**Rattus norvegicus P20759 (Ig gamma-1 chain C region)**

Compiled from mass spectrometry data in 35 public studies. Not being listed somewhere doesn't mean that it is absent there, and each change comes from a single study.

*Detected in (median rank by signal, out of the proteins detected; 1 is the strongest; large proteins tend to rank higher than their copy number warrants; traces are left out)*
blood plasma: rank 64 of 670 (2 studies, 55 to 72)
periodontal ligament: rank 58 of 190 (1 study)
bronchoalveolar lavage fluid: rank 110 of 470 (1 study)
urine: rank 480 of 1900 (1 study)
blood serum: rank 300 of 660 (2 studies, 55 to 550)
lung: rank 950 of 5100 (3 studies, 660 to 1300)
blood: rank 550 of 1400 (1 study)
colon: rank 660 of 1800 (1 study)
heart: rank 970 of 3300 (4 studies, 670 to 1900)
trigeminal ganglion: rank 1200 of 4800 (1 study)
spinal cord: rank 1500 of 6200 (3 studies, 190 to 4400)
right ventricle: rank 640 of 1000 (1 study)
testis: rank 1100 of 3000 (4 studies, 480 to 2900)
skeletal muscle: rank 1200 of 2600 (2 studies, 1200 to 1300)
ovary: rank 1200 of 2400 (1 study)
heart primordium: rank 2200 of 7200 (1 study)
heart ventricle: rank 1300 of 2100 (1 study)
visual cortex: rank 1300 of 1900 (1 study)
submandibular gland: rank 2100 of 4700 (1 study)
liver: rank 1700 of 2800 (9 studies, middle half 1300 to 2400)
kidney: rank 2300 of 5100 (5 studies, 930 to 2400)
primitive heart tube: rank 3100 of 7100 (1 study)
lateral septum: rank 2500 of 3800 (1 study)
neurointermediate lobe of pituitary: rank 3500 of 7000 (1 study)

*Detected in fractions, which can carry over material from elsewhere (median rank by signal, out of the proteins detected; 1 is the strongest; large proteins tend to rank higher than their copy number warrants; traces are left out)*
urine, extracellular vesicles: rank 100 of 410 (1 study)
liver, microsomes: rank 1500 of 5400 (1 study)

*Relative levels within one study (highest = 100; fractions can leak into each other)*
heart 100, skeletal muscle 45, lung 45, testis 39, down to brain 4
lung 100, skeletal muscle 40, kidney 20, testis 14

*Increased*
heart tissue of rats | 15 days vs day of myocardial infarction, untreated | quantified only in MI day 15 (n=3)
lung tissue of rats | 3 h after oleic acid vs before treatment | 4.8x (n=3)
lung tissue of rats | 6 h after oleic acid vs before treatment | 5.9x (n=3)
lung tissue of rats | 24 h after oleic acid vs before treatment | 2.5x (n=3)
spinal cord of adult Sprague-Dawley rats | cryoapplication spinal cord injury site vs intact (15 h) | 8.9x (n=2)

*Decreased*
liver of rats | ZSF1 obese HFpEF vs WKY control | 2.9x (n=5)

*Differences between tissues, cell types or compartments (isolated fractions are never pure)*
Rattus norvegicus | brain vs liver | 2.3x lower (n=3)
femoral bone tissue of rats | defect callus with scaffold vs contralateral bone, non-diabetic rats, 21 days | 1.4x higher (n=4)
femoral bone tissue of rats | defect callus with scaffold vs contralateral bone, diabetic rats, 21 days | 1.5x higher (n=4)
Rattus norvegicus | kidney vs lung | 2.1x lower (n=8, technical repeats)
Rattus norvegicus | lung vs kidney | 4.7x higher (n=4)
Rattus norvegicus | leg muscle vs kidney | 2.2x higher (n=4)
Rattus norvegicus | testis vs liver, both fresh frozen | 2.9x higher (n=4)